Danio rerio Tyrosine-protein kinase BAZ1B (baz1b)

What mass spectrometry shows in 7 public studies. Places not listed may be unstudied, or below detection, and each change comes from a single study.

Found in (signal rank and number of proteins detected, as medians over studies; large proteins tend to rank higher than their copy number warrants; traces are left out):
* sperm	#110 of 4700 (1 study)
* retina	#660 of 1300 (1 study)
* larval trunk	#1400 of 5700 (1 study)
* embryo	#1800 of 5700 (2 studies, 1700 to 1900)
* PAC2 cells	#1900 of 6400 (1 study)
* larva	#3600 of 6000 (1 study)

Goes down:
* day 14 (stationary phase) vs day 8 (exponential phase) — zebrafish PAC2 embryonic cell line cultured cells — 2.1x (n=4)
* day 28 (late stationary phase) vs day 4 (early exponential phase) — zebrafish PAC2 embryonic cell line cultured cells — 2.8x (n=3)
* day 18 (early stationary phase) vs day 7 (mid-exponential phase) — zebrafish PAC2 embryonic cell line cultured cells — 2.5x (n=3)

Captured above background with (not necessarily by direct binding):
* AHA-labeled (4 mM, 48 h) vs unlabeled control — BONCAT (DBCO-agarose click) pull-downs from whole zebrafish larvae — 4.5x (n=3)